# Sus scrofa Alanine--glyoxylate aminotransferase 2 (AGXT2)

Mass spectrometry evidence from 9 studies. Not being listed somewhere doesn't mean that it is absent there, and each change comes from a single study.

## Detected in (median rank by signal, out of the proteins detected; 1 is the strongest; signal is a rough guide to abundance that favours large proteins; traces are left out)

- kidney — rank 82 of 3300 (1 study)
- liver — rank 150 of 3700 (2 studies, 79 to 230)
- glomerulus — rank 360 of 1400 (1 study)
- sperm — rank 790 of 1700 (1 study)
- sperm — rank 790 of 1500 (2 studies, 650 to 940)

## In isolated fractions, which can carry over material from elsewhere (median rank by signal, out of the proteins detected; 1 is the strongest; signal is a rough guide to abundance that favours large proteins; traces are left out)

- liver, microsomes — rank 61 of 1600 (1 study)
- liver, cytosol — rank 140 of 1300 (1 study)
- kidney, cytosol — rank 190 of 1600 (1 study)
- liver, microsomes — rank 290 of 1800 (1 study)